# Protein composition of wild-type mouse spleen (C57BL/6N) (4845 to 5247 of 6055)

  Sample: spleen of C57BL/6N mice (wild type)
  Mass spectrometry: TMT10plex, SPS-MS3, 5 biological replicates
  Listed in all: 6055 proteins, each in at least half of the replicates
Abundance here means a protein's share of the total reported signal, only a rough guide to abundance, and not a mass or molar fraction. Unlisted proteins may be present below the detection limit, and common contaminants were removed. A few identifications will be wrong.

  Tpx2 (Targeting protein for Xklp2) | 10 ppm
  Gucy1a2 (Guanylate cyclase soluble subunit alpha-2) | 10 ppm
  Gimap6 (GTPase IMAP family member 6) | 10 ppm
  Mdn1 (Midasin) | 10 ppm
  Kdm3a (Lysine-specific demethylase 3A) | 10 ppm
  Chaf1b (Chromatin assembly factor 1 subunit B) | 10 ppm
  Qrsl1 (Glutamyl-tRNA(Gln) amidotransferase subunit A, mitochondrial) | 10 ppm
  Smg1 (Serine/threonine-protein kinase SMG1) | 10 ppm
  Stx6 (Syntaxin-6) | 10 ppm
  Rb1 (Retinoblastoma-associated protein) | 10 ppm
  Inpp4b (Type II inositol 3,4-bisphosphate 4-phosphatase) | 10 ppm
  Tmem63a (Mechanosensitive cation channel TMEM63A) | 10 ppm
  Brpf3 (Bromodomain and PHD finger-containing protein 3) | 10 ppm
  Apobec3 (single-stranded DNA cytosine deaminase) | 10 ppm
  Rapgef1 (CRK SH3-binding GNRP) | 10 ppm
  Sh3d19 (SH3 domain-containing protein 19) | 10 ppm
  Dph2 (2-(3-amino-3-carboxypropyl)histidine synthase subunit 2) | 10 ppm
  Mvd (Diphosphomevalonate decarboxylase) | 10 ppm
  Tbc1d4 (TBC1 domain family member 4) | 10 ppm
  Cdk2ap1/Cdk2ap2 (Cyclin-dependent kinase 2-associated protein 1) | 10 ppm
  Pla2g4a (Cytosolic phospholipase A2) | 10 ppm
  Plxna1 (Plexin-A1) | 10 ppm
  Gng2 (Guanine nucleotide-binding protein G(I)/G(S)/G(O) subunit gamma-2) | 10 ppm
  Zfx (Zinc finger X-chromosomal protein) | 10 ppm
  Tent4b (Terminal nucleotidyltransferase 4B) | 10 ppm
  Hdac2 (Histone deacetylase 2) | 10 ppm
  Acot8 (Acyl-coenzyme A thioesterase 8) | 10 ppm
  Azi2 (5-azacytidine-induced protein 2) | 9.9 ppm
  Rab27a (Ras-related protein Rab-27A) | 9.9 ppm
  Pbx3 (Pre-B-cell leukemia transcription factor 3) | 9.9 ppm
  Atf2 (Cyclic AMP-dependent transcription factor ATF-2) | 9.9 ppm
  Cpsf4 (Cleavage and polyadenylation specificity factor subunit 4) | 9.9 ppm
  Smn1 (Survival motor neuron protein) | 9.9 ppm
  Cpd (Carboxypeptidase D) | 9.9 ppm
  Wdr11 (WD repeat-containing protein 11) | 9.9 ppm
  Naalad2 (N-acetylated-alpha-linked acidic dipeptidase 2) | 9.9 ppm
  Tubb3 (Tubulin beta-3 chain) | 9.9 ppm
  Mrps17 (Small ribosomal subunit protein uS17m) | 9.9 ppm
  Braf (Serine/threonine-protein kinase B-raf) | 9.8 ppm
  Anapc1 (Anaphase-promoting complex subunit 1) | 9.8 ppm
  Zg16 (Zymogen granule membrane protein 16) | 9.8 ppm
  Raf1 (RAF proto-oncogene serine/threonine-protein kinase) | 9.8 ppm
  Mcrip1 (Mapk-regulated corepressor-interacting protein 1) | 9.8 ppm
  Ercc6 (DNA excision repair protein ERCC-6) | 9.8 ppm
  Il18 (Interleukin-18) | 9.8 ppm
  Skic3 (Superkiller complex protein 3) | 9.8 ppm
  Epc2 (Enhancer of polycomb homolog 2) | 9.8 ppm
  Arf4 (ADP-ribosylation factor 4) | 9.7 ppm
  Rarres2 (Retinoic acid receptor responder protein 2) | 9.7 ppm
  Csnk1d (Casein kinase I isoform delta) | 9.7 ppm
  Nlrx1 (NLR family member X1) | 9.7 ppm
  Crybg1 (Crystallin beta-gamma domain containing 1) | 9.7 ppm
  LRWD1 (Leucine-rich repeat and WD repeat-containing protein 1) | 9.7 ppm
  Slain1 (SLAIN motif-containing protein 1) | 9.7 ppm
  Bcr (Breakpoint cluster region protein) | 9.7 ppm
  Ramac (RNA guanine-N7 methyltransferase activating subunit) | 9.6 ppm
  Pdcd7 (Programmed cell death protein 7) | 9.6 ppm
  Ccdc69 (Coiled-coil domain-containing protein 69) | 9.6 ppm
  Rbms2 (RNA-binding motif, single-stranded-interacting protein 2) | 9.6 ppm
  Bltp3b (Bridge-like lipid transfer protein family member 3B) | 9.6 ppm
  Pagr1a (PAXIP1-associated glutamate-rich protein 1A) | 9.6 ppm
  Cbx7 (Chromobox protein homolog 7) | 9.6 ppm
  Zmym2 (Zinc finger MYM-type protein 2) | 9.6 ppm
  Mrpl34 (Large ribosomal subunit protein bL34m) | 9.6 ppm
  Smad2 (Mothers against decapentaplegic homolog 2) | 9.6 ppm
  Fyn (Tyrosine-protein kinase Fyn) | 9.5 ppm
  Zfand1 (AN1-type zinc finger protein 1) | 9.5 ppm
  Rbm15b (Putative RNA-binding protein 15B) | 9.5 ppm
  Arnt (Aryl hydrocarbon receptor nuclear translocator) | 9.5 ppm
  Nbdy (Negative regulator of P-body association) | 9.5 ppm
  Kif16b (Kinesin-like protein KIF16B) | 9.5 ppm
  Atl2 (Atlastin-2) | 9.5 ppm
  Wdr4 (tRNA (guanine-N(7)-)-methyltransferase non-catalytic subunit WDR4) | 9.5 ppm
  Angel2 (Protein angel homolog 2) | 9.5 ppm
  Fam91a1 (Protein FAM91A1) | 9.5 ppm
  Tmem205 (Transmembrane protein 205) | 9.5 ppm
  Dhrs7 (Dehydrogenase/reductase SDR family member 7) | 9.5 ppm
  Rbm4b (RNA-binding protein 4B) | 9.5 ppm
  Erlec1 (Endoplasmic reticulum lectin 1) | 9.5 ppm
  Trabd (TraB domain-containing protein) | 9.5 ppm
  Abcc3 (ATP-binding cassette sub-family C member 3) | 9.5 ppm
  Pla2g7 (Platelet-activating factor acetylhydrolase) | 9.5 ppm
  Cenpa (Histone H3-like centromeric protein A) | 9.4 ppm
  Gpsm3 (G-protein-signaling modulator 3) | 9.4 ppm
  Ctr9 (RNA polymerase-associated protein CTR9 homolog) | 9.4 ppm
  Rhot2 (Mitochondrial Rho GTPase 2) | 9.4 ppm
  Traf3ip2 (E3 ubiquitin ligase TRAF3IP2) | 9.4 ppm
  Hps6 (BLOC-2 complex member HPS6) | 9.4 ppm
  Heatr5b (HEAT repeat-containing protein 5B) | 9.4 ppm
  Lhpp (Phospholysine phosphohistidine inorganic pyrophosphate phosphatase) | 9.4 ppm
  Prkch (Protein kinase C eta type) | 9.3 ppm
  Trim2 (Tripartite motif-containing protein 2) | 9.3 ppm
  Clcn7 (H(+)/Cl(-) exchange transporter 7) | 9.3 ppm
  Elp2 (Elongator complex protein 2) | 9.3 ppm
  Cog3 (Conserved oligomeric Golgi complex subunit 3) | 9.3 ppm
  Twnk (Twinkle mtDNA helicase) | 9.3 ppm
  Poldip2 (Polymerase delta-interacting protein 2) | 9.3 ppm
  Rusf1 (RUS family member 1) | 9.2 ppm
  Setd7 (Histone-lysine N-methyltransferase SETD7) | 9.2 ppm
  Stx16 (Syntaxin-16) | 9.2 ppm
  Pus7 (Pseudouridylate synthase 7 homolog) | 9.2 ppm
  Znf865 (Zinc finger protein 865) | 9.2 ppm
  Fez2 (Fasciculation and elongation protein zeta-2) | 9.2 ppm
  Eef1akmt2 (EEF1A lysine methyltransferase 2) | 9.2 ppm
  Tchp (Trichoplein keratin filament-binding protein) | 9.2 ppm
  Vti1a (Vesicle transport through interaction with t-SNAREs homolog 1A) | 9.2 ppm
  Ptp4a2/Ptp4a1 (Protein tyrosine phosphatase type IVA 2) | 9.2 ppm
  Ilrun (Protein ILRUN) | 9.2 ppm
  Nefl (Neurofilament light polypeptide) | 9.2 ppm
  Xrcc4 (DNA repair protein XRCC4) | 9.2 ppm
  Atp13a1 (Endoplasmic reticulum transmembrane helix translocase) | 9.2 ppm
  Dnaaf5 (Dynein axonemal assembly factor 5) | 9.2 ppm
  Gas2l1 (GAS2-like protein 1) | 9.1 ppm
  Cblb (E3 ubiquitin-protein ligase CBL-B) | 9.1 ppm
  Rrp1 (Ribosomal RNA processing protein 1 homolog A) | 9.1 ppm
  Tal1 (T-cell acute lymphocytic leukemia protein 1 homolog) | 9.1 ppm
  Dusp23 (Dual specificity protein phosphatase 23) | 9.1 ppm
  Coa3 (Cytochrome c oxidase assembly factor 3 homolog, mitochondrial) | 9.1 ppm
  Tfe3/Tfec/Mitf (Transcription factor E3) | 9.1 ppm
  Ighv1-81 (Immunoglobulin heavy variable 1-81) | 9 ppm
  L1cam (Neural cell adhesion molecule L1) | 9 ppm
  Lrrc8c (Volume-regulated anion channel subunit LRRC8C) | 9 ppm
  Gdpgp1 (GDP-D-glucose phosphorylase 1) | 9 ppm
  Shoc2 (Leucine-rich repeat protein SHOC-2) | 9 ppm
  Trim30a (Tripartite motif-containing protein 30A) | 9 ppm
  Ptgfrn (Prostaglandin F2 receptor negative regulator) | 9 ppm
  Them6 (Protein THEM6) | 9 ppm
  Zfp217 (Zinc finger protein 217) | 8.9 ppm
  Sh3bp2 (SH3 domain-binding protein 2) | 8.9 ppm
  C2cd2l (Phospholipid transfer protein C2CD2L) | 8.9 ppm
  Gnai3 (Guanine nucleotide-binding protein G(i) subunit alpha-3) | 8.9 ppm
  Ppp2r5c (Serine/threonine-protein phosphatase 2A 56 kDa regulatory subunit gamma isoform) | 8.9 ppm
  Proser2 (Proline and serine-rich protein 2) | 8.9 ppm
  Slc25a51 (Mitochondrial nicotinamide adenine dinucleotide transporter SLC25A51) | 8.9 ppm
  Cyfip2 (Cytoplasmic FMR1-interacting protein 2) | 8.9 ppm
  Senp3 (Sentrin-specific protease 3) | 8.9 ppm
  Lsm1 (U6 snRNA-associated Sm-like protein LSm1) | 8.9 ppm
  Cask (Peripheral plasma membrane protein CASK) | 8.9 ppm
  Sema4a (Semaphorin-4A) | 8.9 ppm
  Ankrd50 (Ankyrin repeat domain 50) | 8.9 ppm
  Cd14 (Monocyte differentiation antigen CD14) | 8.9 ppm
  Naip2/Naip7/Naip5/… (Baculoviral IAP repeat-containing protein 1b) | 8.9 ppm
  Cbfa2t3 (Protein CBFA2T3) | 8.9 ppm
  Fbxo28 (F-box only protein 28) | 8.8 ppm
  Aurkb (Aurora kinase B) | 8.8 ppm
  Stn1 (CST complex subunit STN1) | 8.8 ppm
  Ube2s (Ubiquitin-conjugating enzyme E2 S) | 8.8 ppm
  Nfat5 (Nuclear factor of activated T-cells 5) | 8.8 ppm
  Ccnk (Cyclin-K) | 8.8 ppm
  Gtf2a1 (Transcription initiation factor IIA subunit 1) | 8.8 ppm
  Ero1b (ERO1-like protein beta) | 8.8 ppm
  Htra1 (Serine protease HTRA1) | 8.7 ppm
  Gata1 (Erythroid transcription factor) | 8.7 ppm
  Trmt11 (tRNA (guanine(10)-N(2))-methyltransferase TRMT11) | 8.7 ppm
  Kansl3 (KAT8 regulatory NSL complex subunit 3) | 8.7 ppm
  Xiap (E3 ubiquitin-protein ligase XIAP) | 8.7 ppm
  Chi3l1 (Chitinase-3-like protein 1) | 8.7 ppm
  Med12 (Mediator of RNA polymerase II transcription subunit 12) | 8.7 ppm
  Elp6 (Elongator complex protein 6) | 8.7 ppm
  Ece1 (Endothelin-converting enzyme 1) | 8.7 ppm
  Vav2 (Guanine nucleotide exchange factor VAV2) | 8.7 ppm
  Hacd3 (Very-long-chain (3R)-3-hydroxyacyl-CoA dehydratase 3) | 8.7 ppm
  Ap3s1 (AP-3 complex subunit sigma-1) | 8.7 ppm
  Rhot1 (Mitochondrial Rho GTPase 1) | 8.7 ppm
  Gpx3 (Glutathione peroxidase 3) | 8.7 ppm
  Plekhg2 (Pleckstrin homology domain-containing family G member 2) | 8.7 ppm
  Apod (Apolipoprotein D) | 8.6 ppm
  Ptgs1 (Prostaglandin G/H synthase 1) | 8.6 ppm
  Tomm5 (Mitochondrial import receptor subunit TOM5 homolog) | 8.6 ppm
  Tab3 (TGF-beta-activated kinase 1 and MAP3K7-binding protein 3) | 8.6 ppm
  Abitram (Protein Abitram) | 8.6 ppm
  Rab27b (Ras-related protein Rab-27B) | 8.6 ppm
  Polr3c (DNA-directed RNA polymerase III subunit RPC3) | 8.5 ppm
  Runx2 (Runt-related transcription factor 2) | 8.5 ppm
  Cd300a (CMRF35-like molecule 8) | 8.5 ppm
  Slc2a1 (Solute carrier family 2, facilitated glucose transporter member 1) | 8.5 ppm
  Ddrgk1 (DDRGK domain-containing protein 1) | 8.5 ppm
  Trappc5 (Trafficking protein particle complex subunit 5) | 8.5 ppm
  Plaat3 (Phospholipase A and acyltransferase 3) | 8.5 ppm
  Pigk (GPI-anchor transamidase) | 8.4 ppm
  Tdrp (Testis development-related protein) | 8.4 ppm
  Tinf2 (TERF1-interacting nuclear factor 2) | 8.4 ppm
  Trappc6b (Trafficking protein particle complex subunit 6B) | 8.4 ppm
  Trappc9 (Trafficking protein particle complex subunit 9) | 8.4 ppm
  Cdc42bpa (Serine/threonine-protein kinase MRCK alpha) | 8.4 ppm
  Maip1 (m-AAA protease-interacting protein 1, mitochondrial) | 8.4 ppm
  Haus3 (HAUS augmin-like complex subunit 3) | 8.4 ppm
  Eif2ak4 (eIF-2-alpha kinase GCN2) | 8.4 ppm
  Borcs6 (BLOC-1-related complex subunit 6) | 8.4 ppm
  Fbn2 (Fibrillin-2) | 8.4 ppm
  Bcl6 (B-cell lymphoma 6 protein homolog) | 8.4 ppm
  Gkap1 (G kinase-anchoring protein 1) | 8.4 ppm
  Uck2 (Uridine-cytidine kinase 2) | 8.4 ppm
  Cyb5r4 (Cytochrome b5 reductase 4) | 8.4 ppm
  Kmt2e (Inactive histone-lysine N-methyltransferase 2E) | 8.3 ppm
  Tsen54 (tRNA-splicing endonuclease subunit Sen54) | 8.3 ppm
  Rrm2 (Ribonucleoside-diphosphate reductase subunit M2) | 8.3 ppm
  Stat5a (Signal transducer and activator of transcription 5A) | 8.3 ppm
  Phykpl (5-phosphohydroxy-L-lysine phospho-lyase) | 8.3 ppm
  Ttc28 (Tetratricopeptide repeat protein 28) | 8.3 ppm
  Selenoo (Protein adenylyltransferase SelO, mitochondrial) | 8.3 ppm
  Aqp1 (Aquaporin-1) | 8.3 ppm
  Gp6 (Platelet glycoprotein VI) | 8.3 ppm
  Pola2 (DNA polymerase alpha subunit B) | 8.3 ppm
  Lyst (Lysosomal-trafficking regulator) | 8.3 ppm
  Marf1 (Meiosis regulator and mRNA stability factor 1) | 8.3 ppm
  Anln (Anillin) | 8.3 ppm
  Usp2 (Ubiquitin carboxyl-terminal hydrolase 2) | 8.2 ppm
  Flcn (Folliculin) | 8.2 ppm
  Unc93b1 (Protein unc-93 homolog B1) | 8.2 ppm
  Irak1 (Interleukin-1 receptor-associated kinase 1) | 8.2 ppm
  Tnrc6c (Trinucleotide repeat-containing gene 6C protein) | 8.2 ppm
  Numbl (Numb-like protein) | 8.2 ppm
  Cd3g (T-cell surface glycoprotein CD3 gamma chain) | 8.2 ppm
  Ccdc15 (Coiled-coil domain-containing protein 15) | 8.2 ppm
  Emc10 (ER membrane protein complex subunit 10) | 8.2 ppm
  P2rx7 (P2X purinoceptor 7) | 8.2 ppm
  Ubash3b (Ubiquitin-associated and SH3 domain-containing protein B) | 8.1 ppm
  Pias4 (E3 SUMO-protein ligase PIAS4) | 8.1 ppm
  Armc8 (Armadillo repeat-containing protein 8) | 8.1 ppm
  Vps37a (Vacuolar protein sorting-associated protein 37A) | 8.1 ppm
  Emc4 (ER membrane protein complex subunit 4) | 8.1 ppm
  Slc28a2 (Sodium/nucleoside cotransporter 2) | 8.1 ppm
  Sema4d (Semaphorin-4D) | 8.1 ppm
  Prkx (cAMP-dependent protein kinase catalytic subunit PRKX) | 8.1 ppm
  Elk4 (ETS domain-containing protein Elk-4) | 8.1 ppm
  Dda1 (DET1- and DDB1-associated protein 1) | 8.1 ppm
  Rab12 (Ras-related protein Rab-12) | 8.1 ppm
  Bap1 (Ubiquitin carboxyl-terminal hydrolase BAP1) | 8.1 ppm
  Spcs3 (Signal peptidase complex subunit 3) | 8.1 ppm
  Igfbp4 (Insulin-like growth factor-binding protein 4) | 8 ppm
  Zswim8 (Zinc finger SWIM domain-containing protein 8) | 8 ppm
  Nr2c2ap (Nuclear receptor 2C2-associated protein) | 8 ppm
  Slc12a4 (Solute carrier family 12 member 4) | 8 ppm
  Ints14 (Integrator complex subunit 14) | 8 ppm
  Gon7 (EKC/KEOPS complex subunit GON7) | 8 ppm
  Naa16 (N-alpha-acetyltransferase 16, NatA auxiliary subunit) | 8 ppm
  Micu1 (Calcium uptake protein 1, mitochondrial) | 8 ppm
  Abcg1 (ATP-binding cassette sub-family G member 1) | 8 ppm
  Mrps25 (Small ribosomal subunit protein mS25) | 8 ppm
  Mettl27 (Methyltransferase like 27) | 8 ppm
  Znf263 (Zinc finger protein 263) | 8 ppm
  Wdr36 (WD repeat domain 36) | 7.9 ppm
  Foxo3 (Forkhead box protein O3) | 7.9 ppm
  Samd1 (Sterile alpha motif domain-containing protein 1) | 7.9 ppm
  Zc3h10 (Zinc finger CCCH domain-containing protein 10) | 7.9 ppm
  Nmt2 (Glycylpeptide N-tetradecanoyltransferase 2) | 7.9 ppm
  Nfia (Nuclear factor 1 A-type) | 7.9 ppm
  Pheta2 (Sesquipedalian-2) | 7.9 ppm
  Igkv1-135 (Immunoglobulin kappa variable 1-135) | 7.9 ppm
  Sdk2 (Protein sidekick-2) | 7.9 ppm
  Zfpm1 (Zinc finger protein ZFPM1) | 7.9 ppm
  Aggf1 (Angiogenic factor with G patch and FHA domains 1) | 7.9 ppm
  Mcam (Cell surface glycoprotein MUC18) | 7.8 ppm
  Ace (Angiotensin-converting enzyme) | 7.8 ppm
  Cfap418 (Cilia- and flagella-associated protein 418) | 7.8 ppm
  Wipi2 (WD repeat domain phosphoinositide-interacting protein 2) | 7.8 ppm
  Pcolce (Procollagen C-endopeptidase enhancer 1) | 7.8 ppm
  Rab44 (Ras-related protein Rab-44) | 7.8 ppm
  Pten (Phosphatidylinositol 3,4,5-trisphosphate 3-phosphatase and dual-specificity protein phosphatase PTEN) | 7.8 ppm
  Stt3a (Dolichyl-diphosphooligosaccharide--protein glycosyltransferase subunit STT3A) | 7.8 ppm
  Ube4a (Ubiquitin conjugation factor E4 A) | 7.8 ppm
  Ddx3y (ATP-dependent RNA helicase DDX3Y) | 7.8 ppm
  Bag4 (BAG family molecular chaperone regulator 4) | 7.8 ppm
  Arl1 (ADP-ribosylation factor-like protein 1) | 7.8 ppm
  Maged2 (Melanoma-associated antigen D1) | 7.8 ppm
  Matn2 (Matrilin-2) | 7.7 ppm
  Utp20 (Small subunit processome component 20 homolog) | 7.7 ppm
  Poll (DNA polymerase lambda) | 7.7 ppm
  Pbk (Lymphokine-activated killer T-cell-originated protein kinase) | 7.7 ppm
  Ubl7 (Ubiquitin-like protein 7) | 7.7 ppm
  Aebp1 (Adipocyte enhancer-binding protein 1) | 7.7 ppm
  Mindy1 (Ubiquitin carboxyl-terminal hydrolase MINDY-1) | 7.7 ppm
  Ndufaf5 (Arginine-hydroxylase NDUFAF5, mitochondrial) | 7.7 ppm
  Kif13a (Kinesin-like protein KIF13A) | 7.7 ppm
  Mettl2 (tRNA N(3)-cytidine methyltransferase METTL2) | 7.7 ppm
  Zcchc10 (Zinc finger CCHC domain-containing protein 10) | 7.7 ppm
  Bcl7a (B-cell CLL/lymphoma 7 protein family member A) | 7.7 ppm
  Shkbp1 (SH3KBP1-binding protein 1) | 7.7 ppm
  Nxt1/Nxt2 (NTF2-related export protein 1) | 7.6 ppm
  Narf (Nuclear prelamin A recognition factor) | 7.6 ppm
  Phlda3 (Pleckstrin homology-like domain family A member 3) | 7.6 ppm
  Lysmd2 (LysM and putative peptidoglycan-binding domain-containing protein 2) | 7.6 ppm
  Tmem245 (Transmembrane protein 245) | 7.6 ppm
  Polr1c (DNA-directed RNA polymerases I and III subunit RPAC1) | 7.6 ppm
  Arl6ip5 (PRA1 family protein 3) | 7.6 ppm
  Cep162 (Centrosomal protein of 162 kDa) | 7.6 ppm
  Wwp1 (NEDD4-like E3 ubiquitin-protein ligase WWP1) | 7.6 ppm
  Rexo1 (RNA exonuclease 1 homolog) | 7.6 ppm
  Coro2a (Coronin-2A) | 7.6 ppm
  Aaas (Aladin) | 7.6 ppm
  Polr3d (DNA-directed RNA polymerase III subunit RPC4) | 7.6 ppm
  Hells (Lymphocyte-specific helicase) | 7.6 ppm
  Pex11b (Peroxisomal membrane protein 11B) | 7.6 ppm
  Katnal1 (Katanin p60 ATPase-containing subunit A-like 1) | 7.5 ppm
  Creld1 (Protein disulfide isomerase Creld1) | 7.5 ppm
  Elp5 (Elongator complex protein 5) | 7.5 ppm
  Trim8 (E3 ubiquitin-protein ligase TRIM8) | 7.5 ppm
  Cep55 (Centrosomal protein of 55 kDa) | 7.5 ppm
  Rab28 (Ras-related protein Rab-28) | 7.5 ppm
  Smim8 (Small integral membrane protein 8) | 7.5 ppm
  Sh2b1 (SH2B adapter protein 1) | 7.5 ppm
  Wdr89 (WD repeat-containing protein 89) | 7.5 ppm
  Alpl (Alkaline phosphatase, tissue-nonspecific isozyme) | 7.5 ppm
  Gtf3c4 (General transcription factor 3C polypeptide 4) | 7.5 ppm
  Tecpr1 (Tectonin beta-propeller repeat-containing protein 1) | 7.5 ppm
  Ccdc85b (Coiled-coil domain-containing protein 85B) | 7.5 ppm
  Trappc11 (Trafficking protein particle complex subunit 11) | 7.5 ppm
  Zcchc7 (Zinc finger CCHC domain-containing protein 7) | 7.4 ppm
  Wdfy3 (WD repeat and FYVE domain-containing protein 3) | 7.4 ppm
  Hyls1 (Centriolar and ciliogenesis-associated protein HYLS1) | 7.4 ppm
  Sdccag8 (Serologically defined colon cancer antigen 8 homolog) | 7.4 ppm
  Tbc1d20 (TBC1 domain family member 20) | 7.4 ppm
  Qtrtd1 (Queuine tRNA-ribosyltransferase subunit QTRTD1) | 7.4 ppm
  Gab2 (GRB2-associated-binding protein 2) | 7.4 ppm
  Nom1 (Nucleolar MIF4G domain-containing protein 1) | 7.3 ppm
  Gramd4 (GRAM domain-containing protein 4) | 7.3 ppm
  Arid3b (AT-rich interactive domain-containing protein 3B) | 7.3 ppm
  Prpf40b (Pre-mRNA-processing factor 40 homolog B) | 7.3 ppm
  Gle1 (mRNA export factor GLE1) | 7.3 ppm
  Akap11 (A kinase anchor protein 11) | 7.3 ppm
  Spryd4 (SPRY domain-containing protein 4) | 7.3 ppm
  Ing1 (Inhibitor of growth protein 1) | 7.3 ppm
  C1d (Nuclear nucleic acid-binding protein C1D) | 7.3 ppm
  Nacc1 (Nucleus accumbens-associated protein 1) | 7.3 ppm
  Ncapd3 (Condensin-2 complex subunit D3) | 7.3 ppm
  Igsf8 (Immunoglobulin superfamily member 8) | 7.3 ppm
  Recql (ATP-dependent DNA helicase Q1) | 7.2 ppm
  Slc12a6 (Solute carrier family 12 member 6) | 7.2 ppm
  Rbks (Ribokinase) | 7.2 ppm
  Cdk4 (Cyclin-dependent kinase 4) | 7.2 ppm
  Nme4 (Nucleoside diphosphate kinase, mitochondrial) | 7.2 ppm
  Cfap20 (Cilia- and flagella-associated protein 20) | 7.2 ppm
  Recql5 (ATP-dependent DNA helicase Q5) | 7.2 ppm
  Cep95 (Centrosomal protein of 95 kDa) | 7.2 ppm
  Taf8 (Transcription initiation factor TFIID subunit 8) | 7.2 ppm
  1110059E24Rik (Uncharacterized protein C9orf85 homolog) | 7.2 ppm
  Map4k3 (Mitogen-activated protein kinase kinase kinase kinase 3) | 7.2 ppm
  Samd4b (Protein Smaug homolog 2) | 7.2 ppm
  Cd55/Cd55b (Complement decay-accelerating factor, GPI-anchored) | 7.2 ppm
  Dennd6a (Protein DENND6A) | 7.2 ppm
  Rgl2 (Ral guanine nucleotide dissociation stimulator-like 2) | 7.2 ppm
  Csnk1g3/Csnk1g2/Csnk1g1 (Casein kinase I isoform gamma-3) | 7.2 ppm
  Pusl1 (tRNA pseudouridine synthase-like 1) | 7.1 ppm
  Heatr6 (HEAT repeat-containing protein 6) | 7.1 ppm
  Glmp (Glycosylated lysosomal membrane protein) | 7.1 ppm
  Ccdc8 (Coiled-coil domain-containing protein 8 homolog) | 7.1 ppm
  Kmt2c (Histone-lysine N-methyltransferase 2C) | 7.1 ppm
  Rbpms2 (RNA-binding protein with multiple splicing 2) | 7.1 ppm
  Pinx1 (PIN2/TERF1-interacting telomerase inhibitor 1) | 7.1 ppm
  Pank2/Pank3 (Pantothenate kinase 2, mitochondrial) | 7.1 ppm
  Fam3c (Protein FAM3C) | 7.1 ppm
  Eipr1 (EARP and GARP complex-interacting protein 1) | 7.1 ppm
  Pcp4 (Calmodulin regulator protein PCP4) | 7.1 ppm
  Sh3rf1 (E3 ubiquitin-protein ligase SH3RF1) | 7.1 ppm
  Zfp809 (Zinc finger protein 809) | 7.1 ppm
  Loxl2 (Lysyl oxidase homolog 2) | 7.1 ppm
  Zbtb14 (Zinc finger and BTB domain-containing protein 14) | 7.1 ppm
  Tmx4 (Thioredoxin-related transmembrane protein 4) | 7.1 ppm
  Maged1 (Melanoma-associated antigen D1) | 7.1 ppm
  Wdr7 (WD repeat-containing protein 7) | 7.1 ppm
  Zfp407 (Zinc finger protein 407) | 7.1 ppm
  Abt1 (Activator of basal transcription 1) | 7.1 ppm
  Serpina11 (Serpin A11) | 7 ppm
  Appl2 (DCC-interacting protein 13-beta) | 7 ppm
  Pofut1 (GDP-fucose protein O-fucosyltransferase 1) | 7 ppm
  Spg7 (Mitochondrial inner membrane m-AAA protease component paraplegin) | 7 ppm
  Pcsk1n (ProSAAS) | 7 ppm
  Niban2 (Protein Niban 2) | 7 ppm
  Capn15 (Calpain-15) | 7 ppm
  Med11 (Mediator of RNA polymerase II transcription subunit 11) | 7 ppm
  Ctu1 (Cytoplasmic tRNA 2-thiolation protein 1) | 7 ppm
  Map2k5 (Dual specificity mitogen-activated protein kinase kinase 5) | 7 ppm
  Igkv1-110 (Ig kappa chain V-II region 26-10) | 7 ppm
  Ocrl (Inositol polyphosphate 5-phosphatase OCRL) | 7 ppm
  Fes (Tyrosine-protein kinase Fes/Fps) | 7 ppm
  Higd1a (HIG1 domain family member 1A, mitochondrial) | 7 ppm
  Zfyve26 (Zinc finger FYVE domain-containing protein 26) | 7 ppm
  Polr1f (DNA-directed RNA polymerase I subunit RPA43) | 7 ppm
  Actr5 (Actin-related protein 5) | 6.9 ppm
  Pdp2 ([Pyruvate dehydrogenase [acetyl-transferring]]-phosphatase 2, mitochondrial) | 6.9 ppm
  Tpk1 (Thiamine pyrophosphokinase 1) | 6.9 ppm
  Sp4 (Transcription factor Sp4) | 6.9 ppm
  Kmt5b (Histone-lysine N-methyltransferase KMT5B) | 6.9 ppm
  Abhd16a (Phosphatidylserine lipase ABHD16A) | 6.9 ppm
  Nos1ap (Carboxyl-terminal PDZ ligand of neuronal nitric oxide synthase protein) | 6.9 ppm
  Tbrg1 (Transforming growth factor beta regulator 1) | 6.9 ppm
  Snrnp35 (U11/U12 small nuclear ribonucleoprotein 35 kDa protein) | 6.9 ppm
  Ncaph2 (Condensin-2 complex subunit H2) | 6.9 ppm
  Dhps (Deoxyhypusine synthase) | 6.9 ppm
  Ncapg (Non-SMC condensin I complex, subunit G) | 6.9 ppm
  Snap91 (Clathrin coat assembly protein AP180) | 6.9 ppm
  Ostm1 (Osteopetrosis-associated transmembrane protein 1) | 6.9 ppm
  Cryzl2 (Quinone oxidoreductase-like protein 2) | 6.9 ppm
  Scaper (S phase cyclin A-associated protein in the ER) | 6.9 ppm
  Ergic1 (Endoplasmic reticulum-Golgi intermediate compartment protein 1) | 6.9 ppm
  Mtcl2 (Microtubule cross-linking factor 2) | 6.9 ppm
  Pou2f1 (POU domain, class 2, transcription factor 1) | 6.9 ppm
  Arl6 (ADP-ribosylation factor-like protein 6) | 6.9 ppm
  Igkv6-15 (Immunoglobulin kappa variable 6-15) | 6.9 ppm
  Retn (Resistin) | 6.8 ppm
  Dop1b (Protein DOP1B) | 6.8 ppm
  Tbrg4 (FAST kinase domain-containing protein 4) | 6.8 ppm